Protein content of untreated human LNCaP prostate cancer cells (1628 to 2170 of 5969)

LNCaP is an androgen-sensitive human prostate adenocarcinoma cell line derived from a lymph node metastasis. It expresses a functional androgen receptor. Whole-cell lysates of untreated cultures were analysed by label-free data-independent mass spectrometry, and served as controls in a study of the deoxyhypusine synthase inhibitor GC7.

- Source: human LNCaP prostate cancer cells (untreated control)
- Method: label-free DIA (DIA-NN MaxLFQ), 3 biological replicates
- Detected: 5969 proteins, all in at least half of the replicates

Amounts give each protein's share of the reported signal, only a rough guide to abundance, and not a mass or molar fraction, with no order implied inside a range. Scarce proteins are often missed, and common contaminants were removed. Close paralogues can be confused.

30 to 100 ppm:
AASDHPPT (L-aminoadipate-semialdehyde dehydrogenase-phosphopantetheinyl transferase); ABCC1 (Multidrug resistance-associated protein 1); ABI1 (Abl interactor 1); ACADS (Short-chain specific acyl-CoA dehydrogenase, mitochondrial); ACBD3 (Golgi resident protein GCP60); ACOT13 (Acyl-coenzyme A thioesterase 13); ACOT9 (Acyl-coenzyme A thioesterase 9, mitochondrial); ACTN1 (Alpha-actinin-1); ADAM10 (Disintegrin and metalloproteinase domain-containing protein 10); ADAM15 (Disintegrin and metalloproteinase domain-containing protein 15); ADAM9 (Disintegrin and metalloproteinase domain-containing protein 9); ADD1 (Alpha-adducin); ADI1 (Acireductone dioxygenase); ADPGK (ADP-dependent glucokinase); ADPRS (ADP-ribosylhydrolase ARH3); AFG2A (ATPase family gene 2 protein homolog A); ALAD (Delta-aminolevulinic acid dehydratase); ALCAM (CD166 antigen); ALG10/ALG10B (Dol-P-Glc:Glc(2)Man(9)GlcNAc(2)-PP-Dol alpha-1,2-glucosyltransferase); ALG2 (Alpha-1,3/1,6-mannosyltransferase ALG2); ALG8 (Dolichyl pyrophosphate Glc1Man9GlcNAc2 alpha-1,3-glucosyltransferase); AMPD2 (AMP deaminase 2); AP1M1 (AP-1 complex subunit mu-1).
AP1S1 (AP-1 complex subunit sigma-1A); AP3B1 (AP-3 complex subunit beta-1); AP5B1 (AP-5 complex subunit beta-1); AR (Androgen receptor); ARFGAP3 (ADP-ribosylation factor GTPase-activating protein 3); ARFGEF3 (Brefeldin A-inhibited guanine nucleotide-exchange protein 3); ARPC5 (Actin-related protein 2/3 complex subunit 5); ASCC3 (Activating signal cointegrator 1 complex subunit 3); ASMTL (Probable bifunctional dTTP/UTP pyrophosphatase/methyltransferase protein); ASPSCR1 (Tether containing UBX domain for GLUT4); ATG7 (Ubiquitin-like modifier-activating enzyme ATG7); ATP2B1 (Plasma membrane calcium-transporting ATPase 1); ATP6V0A1 (V-type proton ATPase 116 kDa subunit a 1); ATP6V1H (V-type proton ATPase subunit H); ATPAF1 (ATP synthase mitochondrial F1 complex assembly factor 1); AUH (Methylglutaconyl-CoA hydratase, mitochondrial); BAIAP2 (BAR/IMD domain-containing adapter protein 2); BANF1 (Barrier-to-autointegration factor); BAX (Apoptosis regulator BAX); BCL2L13 (Bcl-2-like protein 13); BPNT2 (Golgi-resident adenosine 3',5'-bisphosphate 3'-phosphatase); BRI3BP (BRI3-binding protein); BTF3L4 (Transcription factor BTF3 homolog 4).
BYSL (Bystin); C11orf68 (UPF0696 protein C11orf68); C8orf82 (UPF0598 protein C8orf82); CALD1 (Caldesmon); CAMK1 (Calcium/calmodulin-dependent protein kinase type 1); CAST (Calpastatin); CBFB (Core-binding factor subunit beta); CBX1 (Chromobox protein homolog 1); CC2D1A (Coiled-coil and C2 domain-containing protein 1A); CDC73 (Parafibromin); CDK11B (Cyclin-dependent kinase 11B); CDK9 (Cyclin-dependent kinase 9); CFL2 (Cofilin-2); CHCHD3 (MICOS complex subunit MIC19); CHERP (Calcium homeostasis endoplasmic reticulum protein); CHMP4B (Charged multivesicular body protein 4b); CHMP5 (Charged multivesicular body protein 5); CHPT1 (Cholinephosphotransferase 1); CIAO1 (Probable cytosolic iron-sulfur protein assembly protein CIAO1); CIAPIN1 (Anamorsin); CLASP1 (CLIP-associating protein 1); CLASP2 (CLIP-associating protein 2); CLGN (Calmegin).
CLIC4 (Chloride intracellular channel protein 4); CLINT1 (Clathrin interactor 1); CMAS (N-acylneuraminate cytidylyltransferase); CNOT2 (CCR4-NOT transcription complex subunit 2); CNP (2',3'-cyclic-nucleotide 3'-phosphodiesterase); COA3 (Cytochrome c oxidase assembly factor 3 homolog, mitochondrial); COG3 (Conserved oligomeric Golgi complex subunit 3); COG4 (Conserved oligomeric Golgi complex subunit 4); COMTD1 (Catechol O-methyltransferase domain-containing protein 1); COPS3 (COP9 signalosome complex subunit 3); COPS5 (COP9 signalosome complex subunit 5); COQ8A (Atypical kinase COQ8A, mitochondrial); CPSF3 (Cleavage and polyadenylation specificity factor subunit 3); CRK (Adapter molecule crk); CRKL (Crk-like protein); CRYZ (Quinone oxidoreductase); CSNK2B (Casein kinase II subunit beta); CSTF2/CSTF2T (Cleavage stimulation factor subunit 2); CTNNBL1 (Beta-catenin-like protein 1); CTR9 (RNA polymerase-associated protein CTR9 homolog); CTSB (Cathepsin B); CTSZ (Cathepsin Z); CUL2 (Cullin-2).
CUL5 (Cullin-5); CYB561 (Transmembrane ascorbate-dependent reductase CYB561); CYB5R1 (NADH-cytochrome b5 reductase 1); CYRIB (CYFIP-related Rac1 interactor B); DBNL (Drebrin-like protein); DBR1 (Lariat debranching enzyme); DCTN1 (Dynactin subunit 1); DCTN3 (Dynactin subunit 3); DCTPP1 (dCTP pyrophosphatase 1); DDI2 (Protein DDI1 homolog 2); DDX19A (ATP-dependent RNA helicase DDX19A); DDX47 (Probable ATP-dependent RNA helicase DDX47); DDX52 (Probable ATP-dependent RNA helicase DDX52); DDX54 (ATP-dependent RNA helicase DDX54); DHODH (Dihydroorotate dehydrogenase (quinone), mitochondrial); DHX29 (ATP-dependent RNA helicase DHX29); DHX30 (ATP-dependent RNA helicase DHX30); DIDO1 (Death-inducer obliterator 1); DKC1 (H/ACA ribonucleoprotein complex subunit DKC1); DLG1 (Disks large homolog 1); DNAJC11 (DnaJ homolog subfamily C member 11); DNAJC19 (Mitochondrial import inner membrane translocase subunit TIM14); DNAJC2 (DnaJ homolog subfamily C member 2).
DNAJC3 (DnaJ homolog subfamily C member 3); DNAJC9 (DnaJ homolog subfamily C member 9); DNPEP (Aspartyl aminopeptidase); DOHH (Deoxyhypusine hydroxylase); DR1 (Protein Dr1); DUS3L (tRNA-dihydrouridine(47) synthase [NAD(P)(+)]-like); DUSP3 (Dual specificity protein phosphatase 3); DYNC1I2 (Cytoplasmic dynein 1 intermediate chain 2); DYNC1LI1 (Cytoplasmic dynein 1 light intermediate chain 1); DYNC1LI2 (Cytoplasmic dynein 1 light intermediate chain 2); EARS2 (Nondiscriminating glutamyl-tRNA synthetase EARS2, mitochondrial); EBNA1BP2 (Probable rRNA-processing protein EBP2); ECI2 (Enoyl-CoA delta isomerase 2); EDC4 (Enhancer of mRNA-decapping protein 4); EEA1 (Early endosome antigen 1); EGFR (Epidermal growth factor receptor); EIF2B1 (Translation initiation factor eIF2B subunit alpha); EIF2B2 (Translation initiation factor eIF2B subunit beta); ELMOD2 (ELMO domain-containing protein 2); ELP3 (Elongator complex protein 3); EMC7 (Endoplasmic reticulum membrane protein complex subunit 7); ENAH (Protein enabled homolog); EPHX2 (Bifunctional epoxide hydrolase 2).
EPS15 (Epidermal growth factor receptor substrate 15); ERI3 (ERI1 exoribonuclease 3); ERO1A (ERO1-like protein alpha); EXOSC3 (Exosome complex component RRP40); EXOSC7 (Exosome complex component RRP42); EXOSC9 (Exosome complex component RRP45); F11R (Junctional adhesion molecule A); FAF1 (FAS-associated factor 1); FAM120C (Constitutive coactivator of PPAR-gamma-like protein 2); FAM210B (Protein FAM210B, mitochondrial); FAM3C (Protein FAM3C); FASTKD2 (FAST kinase domain-containing protein 2, mitochondrial); FIP1L1 (Pre-mRNA 3'-end-processing factor FIP1); FLOT1 (Flotillin-1); FNDC3A (Fibronectin type-III domain-containing protein 3A); FNTA (Protein farnesyltransferase/geranylgeranyltransferase type-1 subunit alpha); FTO (Alpha-ketoglutarate-dependent dioxygenase FTO); FTSJ3 (pre-rRNA 2'-O-ribose RNA methyltransferase FTSJ3); FUBP3 (Far upstream element-binding protein 3); GADD45GIP1 (Large ribosomal subunit protein mL64); GALE (UDP-glucose 4-epimerase); GALK1 (Galactokinase); GALNT2 (Polypeptide N-acetylgalactosaminyltransferase 2).
GALNT7 (N-acetylgalactosaminyltransferase 7); GAPVD1 (GTPase-activating protein and VPS9 domain-containing protein 1); GAR1 (H/ACA ribonucleoprotein complex subunit 1); GATD1 (Glutamine amidotransferase-like class 1 domain-containing protein 1); GCA (Grancalcin); GCAT (2-amino-3-ketobutyrate coenzyme A ligase, mitochondrial); GCSH (Glycine cleavage system H protein, mitochondrial); GIGYF2 (GRB10-interacting GYF protein 2); GLB1 (Beta-galactosidase); GLYATL1 (Glycine N-acyltransferase-like protein 1); GNAS (Guanine nucleotide-binding protein G(s) subunit alpha isoforms short); GNB1 (Guanine nucleotide-binding protein G(I)/G(S)/G(T) subunit beta-1); GNB2 (Guanine nucleotide-binding protein G(I)/G(S)/G(T) subunit beta-2); GNL1 (Guanine nucleotide-binding protein-like 1); GORASP2 (Golgi reassembly-stacking protein 2); GOSR1 (Golgi SNAP receptor complex member 1); GPD2 (Glycerol-3-phosphate dehydrogenase, mitochondrial); GPR89A/GPR89B (Golgi pH regulator A); GRWD1 (Glutamate-rich WD repeat-containing protein 1); GSPT1/GSPT2 (Eukaryotic peptide chain release factor GTP-binding subunit ERF3A); GSTT1 (Glutathione S-transferase theta-1); GTF2E1 (General transcription factor IIE subunit 1); GTF2F1 (General transcription factor IIF subunit 1).
GTPBP1 (GTP-binding protein 1); GTPBP10 (GTP-binding protein 10); GUSB (Beta-glucuronidase); GYS1 (Glycogen [starch] synthase, muscle); H2AZ1/H2AZ2 (Histone H2A.Z); H3C1/H3-3A/H3-4/… (Histone H3.1); HAX1 (HCLS1-associated protein X-1); HDAC1 (Histone deacetylase 1); HDHD2 (Haloacid dehalogenase-like hydrolase domain-containing protein 2); HDHD3 (Haloacid dehalogenase-like hydrolase domain-containing protein 3); HEATR1 (HEAT repeat-containing protein 1); HEBP1 (Heme-binding protein 1); HEXA (Beta-hexosaminidase subunit alpha); HGH1 (Protein HGH1 homolog); HGS (Hepatocyte growth factor-regulated tyrosine kinase substrate); HIBCH (3-hydroxyisobutyryl-CoA hydrolase, mitochondrial); HIGD2A (HIG1 domain family member 2A, mitochondrial); HK2 (Hexokinase-2); HLTF (Helicase-like transcription factor); HMGB2 (High mobility group protein B2); HMGCS2 (Hydroxymethylglutaryl-CoA synthase, mitochondrial); HOOK2 (Protein Hook homolog 2); HOXB13 (Homeobox protein Hox-B13).
HSD17B12 (Very-long-chain 3-oxoacyl-CoA reductase); HSD17B8 ((3R)-3-hydroxyacyl-CoA dehydrogenase); HSP90AA4P (Putative heat shock protein HSP 90-alpha A4); HSPA2 (Heat shock-related 70 kDa protein 2); HSPBP1 (Hsp70-binding protein 1); IDH3B (Isocitrate dehydrogenase [NAD] subunit beta, mitochondrial); IDH3G (Isocitrate dehydrogenase [NAD] subunit gamma, mitochondrial); IFT25 (Intraflagellar transport protein 25 homolog); IFT27 (Intraflagellar transport protein 27 homolog); ILVBL (2-hydroxyacyl-CoA lyase 2); IMPDH1 (Inosine-5'-monophosphate dehydrogenase 1); INTS3 (Integrator complex subunit 3); INTS5 (Integrator complex subunit 5); IPO11 (Importin-11); IPO9 (Importin-9); IRF3 (Interferon regulatory factor 3); IRGQ (Immunity-related GTPase family Q protein); ITGAE (Integrin alpha-E); IWS1 (Protein IWS1 homolog); JAGN1 (Protein jagunal homolog 1); KPNA1 (Importin subunit alpha-5); KPNA4 (Importin subunit alpha-3); L1RE1 (LINE-1 retrotransposable element ORF1 protein).
LENG9 (Leukocyte receptor cluster member 9); LEO1 (RNA polymerase-associated protein LEO1); LIG3 (DNA ligase 3); LIMA1 (LIM domain and actin-binding protein 1); LNPEP (Leucyl-cystinyl aminopeptidase); LONP2 (Lon protease homolog 2, peroxisomal); LPCAT1 (Lysophosphatidylcholine acyltransferase 1); LPP (Lipoma-preferred partner); LRRC40 (Leucine-rich repeat-containing protein 40); LSM6 (U6 snRNA-associated Sm-like protein LSm6); LSM8 (U6 snRNA-associated Sm-like protein LSm8); LSR (Lipolysis-stimulated lipoprotein receptor); LSS (Lanosterol synthase); LYAR (Cell growth-regulating nucleolar protein); MACROD1 (ADP-ribose glycohydrolase MACROD1); MACROH2A1 (Core histone macro-H2A.1); MAP2 (Microtubule-associated protein 2); MAP2K3 (Dual specificity mitogen-activated protein kinase kinase 3); MAP7 (Ensconsin); MAPK3 (Mitogen-activated protein kinase 3); MARCHF5 (E3 ubiquitin-protein ligase MARCHF5); MARS2 (Methionine--tRNA ligase, mitochondrial); MB (Myoglobin).
METTL13 (eEF1A lysine and N-terminal methyltransferase); MFN2 (Mitofusin-2); MIPEP (Mitochondrial intermediate peptidase); MON2 (Protein MON2 homolog); MOV10 (Helicase MOV-10); MPDU1 (Mannose-P-dolichol utilization defect 1 protein); MRPL10 (Large ribosomal subunit protein uL10m); MRPL11 (Large ribosomal subunit protein uL11m); MRPL12 (Large ribosomal subunit protein bL12m); MRPL14 (Large ribosomal subunit protein uL14m); MRPL18 (Large ribosomal subunit protein uL18m); MRPL2 (Large ribosomal subunit protein uL2m); MRPL22 (Large ribosomal subunit protein uL22m); MRPL24 (Large ribosomal subunit protein uL24m); MRPL27 (Large ribosomal subunit protein bL27m); MRPL43 (Large ribosomal subunit protein mL43); MRPL44 (Large ribosomal subunit protein mL44); MRPL46 (Large ribosomal subunit protein mL46); MRPL47 (Large ribosomal subunit protein uL29m); MRPL49 (Large ribosomal subunit protein mL49); MRPS22 (Small ribosomal subunit protein mS22); MRPS25 (Small ribosomal subunit protein mS25); MRPS7 (Small ribosomal subunit protein uS7m).
MRRF (Ribosome-recycling factor, mitochondrial); MSI2 (RNA-binding protein Musashi homolog 2); MT-CYB (Cytochrome b); MTA1 (Metastasis-associated protein MTA1); MTFP1 (Mitochondrial fission process protein 1); MTPAP (Poly(A) RNA polymerase, mitochondrial); MTREX (Exosome RNA helicase MTR4); MTX1 (Metaxin-1); MTX2 (Metaxin-2); MYH14 (Myosin-14); NAA50 (N-alpha-acetyltransferase 50); NAGLU (Alpha-N-acetylglucosaminidase); NAPG (Gamma-soluble NSF attachment protein); NARS2 (Asparaginyl-tRNA synthetase); NCBP2 (Nuclear cap-binding protein subunit 2); NCDN (Neurochondrin); NCKAP1 (Nck-associated protein 1); NDRG2 (Protein NDRG2); NDUFA12 (NADH dehydrogenase [ubiquinone] 1 alpha subcomplex subunit 12); NDUFA8 (NADH dehydrogenase [ubiquinone] 1 alpha subcomplex subunit 8); NDUFAF2 (NADH dehydrogenase [ubiquinone] 1 alpha subcomplex assembly factor 2); NDUFB3 (NADH dehydrogenase [ubiquinone] 1 beta subcomplex subunit 3); NDUFB8 (NADH dehydrogenase [ubiquinone] 1 beta subcomplex subunit 8, mitochondrial).
NDUFB9 (NADH dehydrogenase [ubiquinone] 1 beta subcomplex subunit 9); NDUFC2 (NADH dehydrogenase [ubiquinone] 1 subunit C2); NDUFS5 (NADH dehydrogenase [ubiquinone] iron-sulfur protein 5); NEDD4L (E3 ubiquitin-protein ligase NEDD4-like); NEK9 (Serine/threonine-protein kinase Nek9); NELFCD (Negative elongation factor C/D); NEMF (Ribosome quality control complex subunit NEMF); NFIX (Nuclear factor 1 X-type); NIP7 (60S ribosome subunit biogenesis protein NIP7 homolog); NIT1 (Deaminated glutathione amidase); NLE1 (Notchless protein homolog 1); NLRP2 (NACHT, LRR and PYD domains-containing protein 2); NLRP7/NLRP2 (NACHT, LRR and PYD domains-containing protein 7); NMRAL1 (NmrA-like family domain-containing protein 1); NOB1 (RNA-binding protein NOB1); NOC2L (Nucleolar complex protein 2 homolog); NOL9 (Polynucleotide 5'-hydroxyl-kinase NOL9); NOLC1 (Nucleolar and coiled-body phosphoprotein 1); NOP16 (Nucleolar protein 16); NOP9 (Nucleolar protein 9); NPM3 (Nucleoplasmin-3); NSA2 (Ribosome biogenesis protein NSA2 homolog); NT5C2 (Cytosolic purine 5'-nucleotidase).
NUCB2 (Nucleobindin-2); NUDCD1 (NudC domain-containing protein 1); NUDCD2 (NudC domain-containing protein 2); NUDT16 (U8 snoRNA-decapping enzyme); NUFIP2 (FMR1-interacting protein NUFIP2); NUP153 (Nuclear pore complex protein Nup153); NUP188 (Nucleoporin NUP188); NUP214 (Nuclear pore complex protein Nup214); NUP62 (Nuclear pore glycoprotein p62); NUP88 (Nuclear pore complex protein Nup88); NUP98 (Nuclear pore complex protein Nup98-Nup96); NXF1 (Nuclear RNA export factor 1); OPA1 (Dynamin-like GTPase OPA1, mitochondrial); OSTF1 (Osteoclast-stimulating factor 1); OVCA2 (Esterase OVCA2); P4HA1 (Prolyl 4-hydroxylase subunit alpha-1); PACC1 (Proton-activated chloride channel); PAF1 (RNA polymerase II-associated factor 1 homolog); PCCA (Propionyl-CoA carboxylase alpha chain, mitochondrial); PCCB (Propionyl-CoA carboxylase beta chain, mitochondrial); PCYOX1 (Prenylcysteine oxidase 1); PCYT1A (Choline-phosphate cytidylyltransferase A); PDCD10 (Programmed cell death protein 10).
PDCD2L (Programmed cell death protein 2-like); PDCL3 (Phosducin-like protein 3); PDIA5 (Protein disulfide-isomerase A5); PDS5A (Sister chromatid cohesion protein PDS5 homolog A); PDXK (Pyridoxal kinase); PDXP (Chronophin); PEF1 (Peflin); PELO (Protein pelota homolog); PEPD (Xaa-Pro dipeptidase); PFDN1 (Prefoldin subunit 1); PHF5A (PHD finger-like domain-containing protein 5A); PIGK (GPI-anchor transamidase); PIK3R2 (Phosphatidylinositol 3-kinase regulatory subunit beta); PIN1 (Peptidyl-prolyl cis-trans isomerase NIMA-interacting 1); PIP4K2C (Phosphatidylinositol 5-phosphate 4-kinase type-2 gamma); PITPNA (Phosphatidylinositol transfer protein alpha isoform); PKN1 (Serine/threonine-protein kinase N1); PLOD1 (Procollagen-lysine,2-oxoglutarate 5-dioxygenase 1); PLOD3 (Multifunctional procollagen lysine hydroxylase and glycosyltransferase LH3); PLPP6 (Polyisoprenoid diphosphate/phosphate phosphohydrolase PLPP6); POLDIP3 (Polymerase delta-interacting protein 3); POLR1A (DNA-directed RNA polymerase I subunit RPA1); POP1 (Ribonucleases P/MRP protein subunit POP1).
PPM1A (Protein phosphatase 1A); PPP1CA (Serine/threonine-protein phosphatase PP1-alpha catalytic subunit); PPP1R14B (Protein phosphatase 1 regulatory subunit 14B); PPP2R5C/PPP2R5D (Serine/threonine-protein phosphatase 2A 56 kDa regulatory subunit gamma isoform); PPP2R5D (Serine/threonine-protein phosphatase 2A 56 kDa regulatory subunit delta isoform); PPP5C (Serine/threonine-protein phosphatase 5); PPP6R3 (Serine/threonine-protein phosphatase 6 regulatory subunit 3); PREB (Guanine nucleotide-exchange factor SEC12); PRPF4 (U4/U6 small nuclear ribonucleoprotein Prp4); PRPSAP1 (Phosphoribosyl pyrophosphate synthase-associated protein 1); PRRC2A (Protein PRRC2A); PSMD10 (26S proteasome non-ATPase regulatory subunit 10); PSME2 (Proteasome activator complex subunit 2); PSME4 (Proteasome activator complex subunit 4); PSMG2 (Proteasome assembly chaperone 2); PSMG3 (Proteasome assembly chaperone 3); PTDSS1 (Phosphatidylserine synthase 1); PTGFRN (Prostaglandin F2 receptor negative regulator); PTGR2 (Prostaglandin reductase 2); PTPN11 (Tyrosine-protein phosphatase non-receptor type 11); PTPRF (Receptor-type tyrosine-protein phosphatase F); PUM1 (Pumilio homolog 1); PURB (Transcriptional regulator protein Pur-beta).
PUS1 (Pseudouridylate synthase 1 homolog); PWP1 (Periodic tryptophan protein 1 homolog); PWP2 (Periodic tryptophan protein 2 homolog); QDPR (Dihydropteridine reductase); QTRT1 (Queuine tRNA-ribosyltransferase catalytic subunit 1); RAB25 (Ras-related protein Rab-25); RAB3GAP2 (Rab3 GTPase-activating protein non-catalytic subunit); RAD50 (DNA repair protein RAD50); RANBP3 (Ran-binding protein 3); RAP1GDS1 (Rap1 GTPase-GDP dissociation stimulator 1); RBL1 (Retinoblastoma-like protein 1); RBM10 (RNA-binding protein 10); RBM4 (RNA-binding protein 4); RCL1 (RNA 3'-terminal phosphate cyclase-like protein); RDH14 (Retinol dehydrogenase 14); RFC2 (Replication factor C subunit 2); RHBDD2 (Rhomboid domain-containing protein 2); RHOB (Rho-related GTP-binding protein RhoB); RHOT2 (Mitochondrial Rho GTPase 2); RIDA (2-iminobutanoate/2-iminopropanoate deaminase); RMDN3 (Regulator of microtubule dynamics protein 3); RPL36AL (Ribosomal protein eL42-like); RPP25L (Ribonuclease P protein subunit p25-like protein).
RPP38 (Ribonuclease P protein subunit p38); RPRD1B (Regulation of nuclear pre-mRNA domain-containing protein 1B); RPS27L (Ribosomal protein eS27-like); RRAGB/RRAGA (Ras-related GTP-binding protein B); S100A11 (Protein S100-A11); SARS2 (Serine--tRNA ligase, mitochondrial); SCAMP1 (Secretory carrier-associated membrane protein 1); SCARB1 (Scavenger receptor class B member 1); SCCPDH (Saccharopine dehydrogenase-like oxidoreductase); SCRIB (Protein scribble homolog); SCYL1 (N-terminal kinase-like protein); SDAD1 (Protein SDA1 homolog); SDF2L1 (Stromal cell-derived factor 2-like protein 1); SDSL (Serine dehydratase-like); SEC24B (Protein transport protein Sec24B); SEL1L (Protein sel-1 homolog 1); SEPHS1 (Selenide, water dikinase 1); SETD3 (Actin-histidine N-methyltransferase); SETD7 (Histone-lysine N-methyltransferase SETD7); SF3B4 (Splicing factor 3B subunit 4); SF3B6 (Splicing factor 3B subunit 6); SFXN3 (Sideroflexin-3); SHTN1 (Shootin-1).
SLC12A2 (Solute carrier family 12 member 2); SLC16A1 (Monocarboxylate transporter 1); SLC35A4 (SLC35A4 upstream open reading frame protein); SLC35B2 (Adenosine 3'-phospho 5'-phosphosulfate transporter 1); SLC44A2 (Choline transporter-like protein 2); SLC4A4 (Electrogenic sodium bicarbonate cotransporter 1); SLC7A1 (High affinity cationic amino acid transporter 1); SLC7A11 (Cystine/glutamate transporter); SMAD3/SMAD2 (Mothers against decapentaplegic homolog 3); SMAP2 (Stromal membrane-associated protein 2); SMARCA2/SMARCA4 (SWI/SNF-related matrix-associated actin-dependent regulator of chromatin subfamily A member 2); SMARCA4 (SWI/SNF-related matrix-associated actin-dependent regulator of chromatin subfamily A member 4); SMIM20 (Small integral membrane protein 20); SMU1 (WD40 repeat-containing protein SMU1); SMURF1 (E3 ubiquitin-protein ligase SMURF1); SMYD5 (Protein-lysine N-trimethyltransferase SMYD5); SNRPB2 (U2 small nuclear ribonucleoprotein B''); SNU13 (NHP2-like protein 1); SNX12 (Sorting nexin-12); SPRYD7 (SPRY domain-containing protein 7); SPTBN2 (Spectrin beta chain, non-erythrocytic 2); SQOR (Sulfide:quinone oxidoreductase, mitochondrial); SRSF10 (Serine/arginine-rich splicing factor 10).
SRSF5 (Serine/arginine-rich splicing factor 5); STAG2 (Cohesin subunit SA-2); STAT3 (Signal transducer and activator of transcription 3); STEAP1 (STEAP1 protein); STRBP (Spermatid perinuclear RNA-binding protein); STRN3 (Striatin-3); STT3B (Dolichyl-diphosphooligosaccharide--protein glycosyltransferase subunit STT3B); SUMF2 (Inactive C-alpha-formylglycine-generating enzyme 2); SUPV3L1 (ATP-dependent RNA helicase SUPV3L1, mitochondrial); SYNJ2BP (Synaptojanin-2-binding protein); SYVN1 (E3 ubiquitin-protein ligase synoviolin); TANC1 (Protein TANC1); TBC1D15 (TBC1 domain family member 15); TBC1D9B (TBC1 domain family member 9B); TBCD (Tubulin-specific chaperone D); TBL3 (Transducin beta-like protein 3); TBRG4 (FAST kinase domain-containing protein 4); TCAF1 (TRPM8 channel-associated factor 1); TEX10 (Testis-expressed protein 10); TEX264 (Testis-expressed protein 264); TFB2M (Dimethyladenosine transferase 2, mitochondrial); THOC1 (THO complex subunit 1); THOC3 (THO complex subunit 3).
TIAL1 (Nucleolysin TIAR); TLE3 (Transducin-like enhancer protein 3); TM9SF1 (Transmembrane 9 superfamily member 1); TM9SF2 (Transmembrane 9 superfamily member 2); TMEM167A (Protein kish-A); TMEM214 (Transmembrane protein 214); TMEM97 (Sigma intracellular receptor 2); TMOD3 (Tropomodulin-3); TMT1A (Thiol S-methyltransferase TMT1A); TMX1 (Thioredoxin-related transmembrane protein 1); TMX3 (Protein disulfide-isomerase TMX3); TMX4 (Thioredoxin-related transmembrane protein 4); TNPO3 (Transportin-3); TOM1 (Target of Myb1 membrane trafficking protein); TPP1 (Tripeptidyl-peptidase 1); TRAM1 (Translocating chain-associated membrane protein 1); TRAPPC3 (Trafficking protein particle complex subunit 3); TRIP13 (Pachytene checkpoint protein 2 homolog); TRMT10C (tRNA methyltransferase 10 homolog C); TRUB1 (Pseudouridylate synthase TRUB1); TSPAN13 (Tetraspanin-13); TUBB6 (Tubulin beta-6 chain); TUBGCP2 (Gamma-tubulin complex component 2).
TXNDC12 (Thioredoxin domain-containing protein 12); UBE2T (Ubiquitin-conjugating enzyme E2 T); UBE2Z (Ubiquitin-conjugating enzyme E2 Z); UBE3C (Ubiquitin-protein ligase E3C); UBL4A (Ubiquitin-like protein 4A); UBLCP1 (Ubiquitin-like domain-containing CTD phosphatase 1); UBR4 (E3 ubiquitin-protein ligase UBR4); UBR5 (E3 ubiquitin-protein ligase UBR5); UFC1 (Ubiquitin-fold modifier-conjugating enzyme 1); UGT2B15 (UDP-glucuronosyltransferase 2B15); UMPS (Uridine 5'-monophosphate synthase); UQCRQ (Cytochrome b-c1 complex subunit 8); USP15 (Ubiquitin carboxyl-terminal hydrolase 15); USP39 (Ubiquitin carboxyl-terminal hydrolase 39); USP47 (Ubiquitin carboxyl-terminal hydrolase 47); USP9X (Ubiquitin carboxyl-terminal hydrolase 9X); USP9Y/USP9X (Ubiquitin carboxyl-terminal hydrolase 9Y); VKORC1 (Vitamin K epoxide reductase complex subunit 1); VMA12 (Vacuolar ATPase assembly protein VMA12); VPS26B (Vacuolar protein sorting-associated protein 26B); VPS4B (Vacuolar protein sorting-associated protein 4B); VPS51 (Vacuolar protein sorting-associated protein 51 homolog); VRK1 (Serine/threonine-protein kinase VRK1).
WDR11 (WD repeat-containing protein 11); WDR12 (Ribosome biogenesis protein WDR12); WDR18 (WD repeat-containing protein 18); WDR3 (WD repeat-containing protein 3); WDR36 (WD repeat-containing protein 36); WDR5 (WD repeat-containing protein 5); WFS1 (Wolframin); YLPM1 (YLP motif-containing protein 1); YTHDC2 (3'-5' RNA helicase YTHDC2); YWHAH (14-3-3 protein eta); ZNF598 (E3 ubiquitin-protein ligase ZNF598); ZPR1 (Zinc finger protein ZPR1); ZRANB2 (Zinc finger Ran-binding domain-containing protein 2); ZYX (Zyxin).